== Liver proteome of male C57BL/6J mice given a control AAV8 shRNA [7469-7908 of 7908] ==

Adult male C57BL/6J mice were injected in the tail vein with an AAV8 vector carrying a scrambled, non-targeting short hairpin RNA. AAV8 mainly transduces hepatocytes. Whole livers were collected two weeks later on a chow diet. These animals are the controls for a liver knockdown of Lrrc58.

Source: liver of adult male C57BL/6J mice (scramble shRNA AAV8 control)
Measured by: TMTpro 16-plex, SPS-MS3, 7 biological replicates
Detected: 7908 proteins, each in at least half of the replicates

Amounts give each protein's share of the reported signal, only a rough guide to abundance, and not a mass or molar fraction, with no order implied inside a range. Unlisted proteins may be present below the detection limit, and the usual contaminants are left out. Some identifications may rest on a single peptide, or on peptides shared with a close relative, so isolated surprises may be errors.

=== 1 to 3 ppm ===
symbol	protein_name
5031439G07Rik	RIKEN cDNA 5031439G07 gene
Abl1	Tyrosine-protein kinase ABL1
Abracl	Costars family protein ABRACL
Abraxas1	BRCA1-A complex subunit Abraxas 1
Actr6	Actin-related protein 6
Acvr1	Activin receptor type-1
Adgra3	Adhesion G protein-coupled receptor A3
Afap1l2	Actin filament-associated protein 1-like 2
Aff1	AF4/FMR2 family member 1
Ahdc1	Transcription factor Gibbin
Alg6	Dolichyl pyrophosphate Man9GlcNAc2 alpha-1,3-glucosyltransferase
Alkbh8	tRNA (carboxymethyluridine(34)-5-O)-methyltransferase ALKBH8
Alpl	Alkaline phosphatase, tissue-nonspecific isozyme
Anapc10	Anaphase-promoting complex subunit 10
Ankrd11	Ankyrin repeat domain-containing protein 11
Anks3	Ankyrin repeat and SAM domain-containing protein 3
Ap1g2	AP-1 complex subunit gamma-like 2
Ap5b1	AP-5 complex subunit beta-1
Ap5m1	AP-5 complex subunit mu-1
Aph1a	Gamma-secretase subunit APH-1A
Arfip2	Arfaptin-2
Arhgap15	Rho GTPase-activating protein 15
Arhgap27	Rho GTPase-activating protein 27
Asxl2	Putative Polycomb group protein ASXL2
Atf2	Cyclic AMP-dependent transcription factor ATF-2
Atg10	Ubiquitin-like-conjugating enzyme ATG10
Atg13	Autophagy-related protein 13
Atm	Serine-protein kinase ATM
Atp10d	Phospholipid-transporting ATPase VD
Atp6ap2	Renin receptor
B3galt6	Beta-1,3-galactosyltransferase 6
B4galt3	Beta-1,4-galactosyltransferase 3
B4galt7	Beta-1,4-galactosyltransferase 7
Bach1	Transcription regulator protein BACH1
Baz2a	Bromodomain adjacent to zinc finger domain protein 2A
Bcl7a	B-cell CLL/lymphoma 7 protein family member A
Begain	Brain-enriched guanylate kinase-associated protein
Bet1l	BET1-like protein
Bloc1s2	Biogenesis of lysosome-related organelles complex 1 subunit 2
Bltp2	Bridge-like lipid transfer protein family member 2
Blzf1	Golgin-45
C1qtnf1	Complement C1q tumor necrosis factor-related protein 1
Camp	Cathelicidin antimicrobial peptide
Casd1	N-acetylneuraminate (7)9-O-acetyltransferase
Ccser2	Serine-rich coiled-coil domain-containing protein 2
Cd276	CD276 antigen
Cd93	Complement component C1q receptor
Cdan1	Codanin-1
Cdk10	Cyclin-dependent kinase 10
Cdkl5	Cyclin-dependent kinase-like 5
Cep120	Centrosomal protein of 120 kDa
Cep131	Centrosomal protein of 131 kDa
Cep135	Centrosomal protein of 135 kDa
Cep63	Centrosomal protein of 63 kDa
Cep97	Centrosomal protein of 97 kDa
Cfap410	Cilia- and flagella-associated protein 410
Cgrrf1	Cell growth regulator with RING finger domain protein 1
Chd9	Chromodomain-helicase-DNA-binding protein 9
Chic2	Cysteine-rich hydrophobic domain-containing protein 2
Chl1	Neural cell adhesion molecule L1-like protein
Chst3	Carbohydrate sulfotransferase 3
Cir1	Corepressor interacting with RBPJ 1
Clic5	Chloride intracellular channel protein 5
Clip2	CAP-Gly domain-containing linker protein 2
Cln3	Battenin
Cmtm4	CKLF-like MARVEL transmembrane domain-containing protein 4
Cnnm2	Metal transporter CNNM2
Commd1	COMM domain-containing protein 1
Cop1	E3 ubiquitin-protein ligase COP1
Coq2	4-hydroxybenzoate polyprenyltransferase, mitochondrial
Cspg4	Chondroitin sulfate proteoglycan 4
Cyb5rl	NADH-cytochrome b5 reductase-like
Cyp2d40	Cytochrome P450, family 2, subfamily d, polypeptide 40
Cyp3a59	Cytochrome P450, family 3, subfamily a, polypeptide 59
Cyp4a32	Cytochrome P450, family 4, subfamily a, polypeptide 32
Dbp	D site-binding protein
Dcaf10	DDB1- and CUL4-associated factor 10
Dcp2	m7GpppN-mRNA hydrolase
Dennd3	DENN domain-containing protein 3
Derpc	Decreased expression in renal and prostate cancer protein
Dgcr6	Protein DGCR6
Dhdds	Dehydrodolichyl diphosphate synthase complex subunit Dhdds
Dna2	DNA replication ATP-dependent helicase/nuclease DNA2
Dnm3	Dynamin-3
Dok1	Docking protein 1
Dqx1	ATP-dependent RNA helicase homolog DQX1
Drosha	Ribonuclease 3
Dstyk	Dual serine/threonine and tyrosine protein kinase
Edem1	ER degradation-enhancing alpha-mannosidase-like protein 1
Eeig1	Early estrogen-induced gene 1 protein
Elovl3	Very long chain fatty acid elongase 3
Emc10	ER membrane protein complex subunit 10
Epx	Eosinophil peroxidase
Ercc1	DNA excision repair protein ERCC-1
Ercc4	DNA repair endonuclease XPF
Ercc5	DNA excision repair protein ERCC-5
Eva1b	Protein eva-1 homolog B
Fam118b	Protein FAM118B
Fam124a	Family with sequence similarity 124, member A
Fam219a	2310028H24Rik protein
Fam241a	Uncharacterized protein FAM241A
Fap	Prolyl endopeptidase FAP
Fbxw8	F-box/WD repeat-containing protein 8
Fcf1	rRNA-processing protein FCF1 homolog
Fcgr3	Low affinity immunoglobulin gamma Fc region receptor III
Fem1al	Protein fem-1 homolog A-like
Fem1b	Protein fem-1 homolog B
Fgr	Tyrosine-protein kinase Fgr
Ficd	Protein adenylyltransferase FICD
Fiz1	Flt3-interacting zinc finger protein 1
Fmc1	Protein FMC1 homolog
Fmod	Fibromodulin
Gas2l1	GAS2-like protein 1
Ggnbp2	Gametogenetin-binding protein 2
Gimap8	GTPase IMAP family member 8
Golt1b	Vesicle transport protein GOT1B
Gon7	EKC/KEOPS complex subunit GON7
Gp1bb	Platelet glycoprotein Ib beta chain
Gramd4	GRAM domain-containing protein 4
Grpel2	GrpE protein homolog 2, mitochondrial
Gtf2h3	General transcription factor IIH subunit 3
H2-Eb1	H-2 class II histocompatibility antigen, E-B beta chain
Hace1	E3 ubiquitin-protein ligase HACE1
Haus6	HAUS augmin-like complex, subunit 6
Heca	Hdc homolog, cell cycle regulator
Helq	Helicase POLQ-like
Hephl1	Ferroxidase HEPHL1
Higd1a	HIG1 domain family member 1A, mitochondrial
Hipk3	Homeodomain-interacting protein kinase 3
Hivep1	Zinc finger protein 40
Homer3	Homer protein homolog 3
Hps6	BLOC-2 complex member HPS6
Hspa1l	Heat shock 70 kDa protein 1-like
Ifi207	Interferon-activated gene 207
Ifitm3	Interferon-induced transmembrane protein 3
Ift22	Intraflagellar transport protein 22 homolog
Igf1	Insulin-like growth factor 1
Igfbp3	Insulin-like growth factor-binding protein 3
Ighv1-15	Immunoglobulin heavy variable 1-15
Ighv1-75	Immunoglobulin heavy variable 1-75
Ighv1-85	Immunoglobulin heavy variable 1-85
Ighv14-1	Immunoglobulin heavy variable 14-1
Ighv5-17	Immunoglobulin heavy variable 5-17
Ighv6-3	Immunoglobulin heavy variable 6-3
Igkv12-98	Immunoglobulin kappa variable 12-98
Igkv14-126	Immunoglobulin kappa variable 14-126
Igkv5-48	Immunoglobulin kappa variable 5-48
Igkv8-19	Immunoglobulin kappa variable 8-19
Igkv8-27	Immunoglobulin kappa chain variable 8-27
Il18	Interleukin-18
Ipp	Actin-binding protein IPP
Irak2	Interleukin-1 receptor-associated kinase-like 2
Irak3	Interleukin-1 receptor-associated kinase 3
Irf9	Interferon regulatory factor 9
Jade2	E3 ubiquitin-protein ligase Jade-2
Jmjd4	2-oxoglutarate and iron-dependent oxygenase JMJD4
Jmy	Junction-mediating and -regulatory protein
Kansl3	KAT8 regulatory NSL complex subunit 3
Kat7	Histone acetyltransferase KAT7
Katna1	Katanin p60 ATPase-containing subunit A1
Katnal1	Katanin p60 ATPase-containing subunit A-like 1
Kbtbd7	Kelch repeat and BTB (POZ) domain-containing 7
Kbtbd8	Kelch repeat and BTB domain-containing protein 8
Kcnab2	Voltage-gated potassium channel subunit beta-2
Klhdc2	Kelch domain-containing protein 2
Klhl24	Kelch-like protein 24
L3mbtl2	Lethal(3)malignant brain tumor-like protein 2
Lama2	Laminin subunit alpha-2
Leng1	Leukocyte receptor cluster member 1 homolog
Lilrb4a	Leukocyte immunoglobulin-like receptor subfamily B member 4A
Lix1l	LIX1-like protein
Lpcat2	Lysophosphatidylcholine acyltransferase 2
Lpxn	Leupaxin
Lrp4	Low-density lipoprotein receptor-related protein 4
Lrp5	Low-density lipoprotein receptor-related protein 5
Lrrc58	Leucine-rich repeat-containing protein 58
Ly75	Lymphocyte antigen 75
Lzts3	Leucine zipper putative tumor suppressor 3
Maf1	Repressor of RNA polymerase III transcription MAF1 homolog
Mafk	Transcription factor MafK
Maged2	Maged2 protein
Marcksl1	MARCKS-related protein
Mcrs1	Microspherule protein 1
Mcts2	Malignant T-cell-amplified sequence 2
Med25	Mediator of RNA polymerase II transcription subunit 25
Med31	Mediator of RNA polymerase II transcription subunit 31
Med6	Mediator of RNA polymerase II transcription subunit 6
Mef2a	Myocyte-specific enhancer factor 2A
Mettl3	N(6)-adenosine-methyltransferase catalytic subunit METTL3
Mfsd10	Major facilitator superfamily domain-containing protein 10
Mfsd8	Major facilitator superfamily domain-containing protein 8
Mob3c	MOB kinase activator 3C
Mpg	DNA-3-methyladenine glycosylase
Mpnd	MPN domain-containing protein
Mrm2	rRNA methyltransferase 2, mitochondrial
Mt1	Metallothionein-1
Mt2	Metallothionein-2
Mtrr	Methionine synthase reductase
Mxra7	Matrix-remodeling-associated protein 7
Myl9	Myosin regulatory light polypeptide 9
Nabp2	SOSS complex subunit B1
Nacc1	Nucleus accumbens-associated protein 1
Nacc2	Nucleus accumbens-associated protein 2
Ndfip1	NEDD4 family-interacting protein 1
Ndufa4l2	NADH dehydrogenase [ubiquinone] 1 alpha subcomplex subunit 4-like 2
Ngfr	Tumor necrosis factor receptor superfamily member 16
Nme6	Nucleoside diphosphate kinase 6
Nrm	Nurim
Nrp2	Neuropilin-2
Nsa2	Ribosome biogenesis protein NSA2 homolog
Nsmce2	E3 SUMO-protein ligase NSE2
Nsun6	tRNA (cytosine(72)-C(5))-methyltransferase NSUN6
Nsun7	Putative methyltransferase NSUN7
Ntmt1	N-terminal Xaa-Pro-Lys N-methyltransferase 1
Nudt22	Uridine diphosphate glucose pyrophosphatase NUDT22
Onecut1	Hepatocyte nuclear factor 6
Osbpl3	Oxysterol-binding protein-related protein 3
Osmr	Oncostatin-M-specific receptor subunit beta
Ovca2	Esterase OVCA2
P01750	Ig heavy chain V region 102
P01808	Ig heavy chain V region T601
P01843	Ig lambda-1 chain C region
Pabir1	P2R1A-PPP2R2A-interacting phosphatase regulator 1
Pafah1b2	Platelet-activating factor acetylhydrolase IB subunit alpha2
Pcbp4	Poly(rC)-binding protein 4
Pcp4l1	Purkinje cell protein 4-like protein 1
Pcsk5	Proprotein convertase subtilisin/kexin type 5
Pcyox1l	Prenylcysteine oxidase 1-like
Phc2	Polyhomeotic-like protein 2
Phf6	PHD finger protein 6
Phlpp1	PH domain leucine-rich repeat-containing protein phosphatase 1
Pigl	N-acetylglucosaminyl-phosphatidylinositol de-N-acetylase
Pigw	Glucosaminyl-phosphatidylinositol-acyltransferase PIGW
Pik3r2	Phosphatidylinositol 3-kinase regulatory subunit beta
Pkig	cAMP-dependent protein kinase inhibitor gamma
Pla2g4c	Cytosolic phospholipase A2 gamma
Plekha8	Pleckstrin homology domain-containing family A member 8
Plxna2	Plexin-A2
Pmf1	Polyamine-modulated factor 1
Pogz	Pogo transposable element with ZNF domain
Polr3gl	DNA-directed RNA polymerase III subunit RPC7-like
Pomgnt1	Protein O-linked-mannose beta-1,2-N-acetylglucosaminyltransferase 1
Pou2f1	POU domain, class 2, transcription factor 1
Ppdpf	Pancreatic progenitor cell differentiation and proliferation factor
Ppp1r14a	Protein phosphatase 1 regulatory subunit 14A
Ppp1r2	Protein phosphatase inhibitor 2
Ppp1r9a	Protein phosphatase 1, regulatory subunit 9A
Ppp2r3c	Serine/threonine-protein phosphatase 2A regulatory subunit B'' subunit gamma
Prex2	Phosphatidylinositol 3,4,5-trisphosphate-dependent Rac exchanger 2 protein
Prpf40b	Pre-mRNA-processing factor 40 homolog B
Prxl2c	Peroxiredoxin-like 2C
Ptk7	Inactive tyrosine-protein kinase 7
Q8K2W9	Uncharacterized protein C14orf93 homolog
Rab23	Ras-related protein Rab-23
Rab31	Ras-related protein Rab-31
Rab34	Ras-related protein Rab-34
Rab38	Ras-related protein Rab-38
Ralgapa1	Ral GTPase-activating protein subunit alpha-1
Rarres1	Retinoic acid receptor responder (tazarotene-induced) 1
Rassf3	Ras association domain-containing protein 3
Rbm15b	Putative RNA-binding protein 15B
Rbpj	Recombining binding protein suppressor of hairless
Reck	Reversion-inducing cysteine-rich protein with Kazal motifs
Reln	Reelin
Rerg	Ras-related and estrogen-regulated growth inhibitor
Retreg1	Reticulophagy regulator 1
Rgs3	Regulator of G-protein signaling 3
Ripk2	Receptor-interacting serine/threonine-protein kinase 2
Rnf34	E3 ubiquitin-protein ligase RNF34
Rnf39	Ring finger protein 39
Rnf41	E3 ubiquitin-protein ligase NRDP1
Rnpepl1	Aminopeptidase RNPEPL1
Rpap2	Putative RNA polymerase II subunit B1 CTD phosphatase Rpap2
Rpp21	Ribonuclease P protein subunit p21
Rrm2	Ribonucleoside-diphosphate reductase subunit M2
Rsbn1l	Round spermatid basic protein 1-like
Rundc1	RUN domain-containing protein 1
Rusc1	AP-4 complex accessory subunit RUSC1
S100a1	Protein S100-A1
S100a8	Protein S100-A8
Saa3	Serum amyloid A-3 protein
Sash3	SAM and SH3 domain-containing protein 3
Scaper	S phase cyclin A-associated protein in the ER
Scnm1	Sodium channel modifier 1
Sema6d	Semaphorin-6D
Serpinb9b	R86
Setd1a	Histone-lysine N-methyltransferase SETD1A
Sh2d4a	SH2 domain-containing protein 4A
Shld2	Shieldin complex subunit 2
Sirt6	NAD-dependent protein deacylase sirtuin-6
Slc17a5	Sialin
Slc17a9	Voltage-gated purine nucleotide uniporter SLC17A9
Slc25a33	Solute carrier family 25 member 33
Slc25a48	Solute carrier family 25 member 48
Slc30a4	Probable proton-coupled zinc antiporter SLC30A4
Slc35c1	GDP-fucose transporter 1
Slc35d2	Nucleotide sugar transporter SLC35D2
Slc35g1	Solute carrier family 35 member G1
Slc38a7	Sodium-coupled neutral amino acid transporter 7
Slc47a1	Multidrug and toxin extrusion protein 1
Slc49a4	Solute carrier family 49 member 4
Slc5a6	Sodium-dependent multivitamin transporter
Slc7a5	Large neutral amino acids transporter small subunit 1
Smagp	Small cell adhesion glycoprotein
Smim8	Small integral membrane protein 8
Snrnp48	U11/U12 small nuclear ribonucleoprotein 48 kDa protein
Snx25	Sorting nexin-25
Sowahb	Ankyrin repeat domain-containing protein SOWAHB
Sp140	Sp140 nuclear body protein
Sp2	Transcription factor Sp2
Spry4	Protein sprouty homolog 4
Srebf2	Sterol regulatory element-binding protein 2
Srp54c	Signal recognition particle 54 kDa protein
Ss18	Protein SSXT
St6galnac6	Alpha-N-acetylgalactosaminide alpha-2,6-sialyltransferase 6
Syne3	Nesprin-3
Tada1	Transcriptional adapter 1
Taf1	Transcription initiation factor TFIID subunit 1
Taf10	Transcription initiation factor TFIID subunit 10
Taf2	Transcription initiation factor TFIID subunit 2
Taf5l	TAF5-like RNA polymerase II p300/CBP-associated factor-associated factor 65 kDa subunit 5L
Taf6l	TAF6-like RNA polymerase II p300/CBP-associated factor-associated factor 65 kDa subunit 6L
Tarbp1	tRNA (guanosine(18)-2'-O)-methyltransferase TARBP1
Tbx3	T-box transcription factor TBX3
Tec	Tyrosine-protein kinase Tec
Tepsin	AP-4 complex accessory subunit Tepsin
Tes	Testin
Tex15	Testis-expressed protein 15
Tfpt	TCF3 fusion partner homolog
Thap11	THAP domain-containing protein 11
Them7	Novel Thioesterase superfamily domain and Saposin A-type domain containing protein (0610012H03Rik)
Tifa	TRAF-interacting protein with FHA domain-containing protein A
Tjap1	Tight junction-associated protein 1
Tmc6	Transmembrane channel-like protein 6
Tmcc3	Transmembrane and coiled-coil domain protein 3
Tmed3	Transmembrane emp24 domain-containing protein 3
Tmem143	Transmembrane protein 143
Tmem168	Transmembrane protein 168
Tmem219	Insulin-like growth factor-binding protein 3 receptor
Tmem268	Transmembrane protein 268
Tmem50a	Transmembrane protein 50A
Tmem70	Transmembrane protein 70, mitochondrial
Tmem82	Transmembrane protein 82
Tnfaip8l2	Tumor necrosis factor alpha-induced protein 8-like protein 2
Tnk2	Activated CDC42 kinase 1
Tpbgl	Trophoblast glycoprotein-like
Trappc6a	Trafficking protein particle complex subunit 6A
Trim7	E3 ubiquitin-protein ligase TRIM7
Trim8	E3 ubiquitin-protein ligase TRIM8
Trmt10a	tRNA methyltransferase 10 homolog A
Trmt44	Probable tRNA (uracil-O(2)-)-methyltransferase
Tspyl1	Testis-specific Y-encoded-like protein 1
Ttc14	Tetratricopeptide repeat protein 14
Tti1	TELO2-interacting protein 1 homolog
Ttl	Tubulin--tyrosine ligase
Tubal3	Tubulin alpha chain-like 3
Tubgcp6	Gamma-tubulin complex component 6
Tyms	Thymidylate synthase
Ubn2	Ubinuclein-2
Uck2	Uridine-cytidine kinase 2
Ufsp1	Ufm1-specific protease 1
Uhrf2	E3 ubiquitin-protein ligase UHRF2
Ulk1	Serine/threonine-protein kinase ULK1
Usp18	Ubl carboxyl-terminal hydrolase 18
Usp2	Ubiquitin carboxyl-terminal hydrolase 2
Usp32	Ubiquitin carboxyl-terminal hydrolase 32
Usp53	Ubiquitin carboxyl-terminal hydrolase 53
Vipr1	Vasoactive intestinal polypeptide receptor 1
Vmn1r68	Vomeronasal type-1 receptor
Wfdc21	Protein Wfdc21
Wwox	WW domain-containing oxidoreductase
Xpr1	Solute carrier family 53 member 1
Xrcc4	DNA repair protein XRCC4
Yif1a	Protein YIF1A
Yrdc	Threonylcarbamoyl-AMP synthase
Zbtb11	Zinc finger and BTB domain-containing protein 11
Zbtb40	Zinc finger and BTB domain-containing 40
Zc3h10	Zinc finger CCCH domain-containing protein 10
Zdhhc12	Palmitoyltransferase ZDHHC12
Zfp36l1	mRNA decay activator protein ZFP36L1
Zfp947	Predicted gene, EG210853
Zmym4	Zinc finger MYM-type protein 4
Znf24	Zinc finger protein 24
Znf260	Zinc finger protein 260
Znf263	Zinc finger protein 263
Znf511	Zinc finger protein 511
Znf574	Zinc finger protein 574
Znf629	Zinc finger protein 629
Znf655	Zinc finger protein 655
Znf687	Zinc finger protein 687
Znf703	Zinc finger protein 703
Znf710	Zinc finger protein 710
Zscan21	Zinc finger and SCAN domain-containing protein 21

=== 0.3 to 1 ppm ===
symbol	description
Abhd17c	Alpha/beta hydrolase domain-containing protein 17C
Adra1b	Alpha-1B adrenergic receptor
Ankh	Mineralization regulator ANKH
Arhgap32	Rho GTPase-activating protein 32
Bcl2l11	Bcl-2-like protein 11
Cnih1	Protein cornichon homolog 1
Col3a1	Collagen alpha-1(III) chain
Cyth4	Cytohesin-4
Dennd1b	DENN domain-containing protein 1B
Det1	DET1 homolog
Eva1a	Protein eva-1 homolog A
Gcgr	Glucagon receptor
Gins3	DNA replication complex GINS protein PSF3
Grk6	G protein-coupled receptor kinase 6
Hirip3	HIRA-interacting protein 3
Ighv2-5	Immunoglobulin heavy variable 2-5
Ighv8-12	Immunoglobulin heavy variable V8-12
Irag2	Inositol 1,4,5-triphosphate receptor associated 2
Itpkc	Inositol-trisphosphate 3-kinase C
Lratd2	LRAT domain-containing 1
Lrch4	Leucine-rich repeat and calponin homology domain-containing protein 4
Marco	Macrophage receptor MARCO
Mbtps2	Membrane-bound transcription factor site-2 protease
Med28	Mediator of RNA polymerase II transcription subunit 28
Myo9a	Unconventional myosin-IXa
Oard1	ADP-ribose glycohydrolase OARD1
P03976	Ig kappa chain V-II region 17S29.1
Pdss2	All trans-polyprenyl-diphosphate synthase PDSS2
Phrf1	PHD and RING finger domain-containing protein 1
Proser1	Proline and serine-rich protein 1
Psen2	Presenilin-2
Q8K039	Uncharacterized protein KIAA1143 homolog
Ralgps2	Ras-specific guanine nucleotide-releasing factor RalGPS2
Rhou	Rho-related GTP-binding protein RhoU
Robo1	Roundabout homolog 1
Scamp2	Secretory carrier-associated membrane protein 2
Slc29a3	Equilibrative nucleoside transporter 3
Slco1a5	Solute carrier organic anion transporter family member 1A5
Smim19	Small integral membrane protein 19
Sntg2	Gamma-2-syntrophin
Th	Tyrosine 3-monooxygenase
Tmem104	Transmembrane protein 104
Tmem245	Transmembrane protein 245
Tnfrsf1a	Tumor necrosis factor receptor superfamily member 1A
Trak1	Trafficking kinesin-binding protein 1
Trim30d	Tripartite motif-containing 30D
Vangl1	Vang-like protein 1